## DNAI7 (Dynein axonemal intermediate chain 7), Homo sapiens

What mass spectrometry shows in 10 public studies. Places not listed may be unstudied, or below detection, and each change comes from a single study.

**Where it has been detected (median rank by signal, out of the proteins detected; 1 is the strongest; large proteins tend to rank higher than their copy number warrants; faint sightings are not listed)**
sperm	rank 1600 of 5000 (5 studies, 940 to 2300)
fibroblastic foci	rank 1600 of 2700 (1 study)
SEM cells	rank 2900 of 8100 (1 study)
hCMEC/D3 cells	rank 1800 of 3200 (1 study)
leukemic stem/progenitor cells	rank 4700 of 7800 (1 study)
mobilized peripheral blood CD34+ cells	rank 5200 of 8300 (1 study)

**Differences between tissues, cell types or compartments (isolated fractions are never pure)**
FOXJ1-positive vs FOXJ1-negative epithelium, in laser-microdissected epithelial cells from human fallopian tube lesions and high-grade serous carcinoma: 3.1x higher (n=25)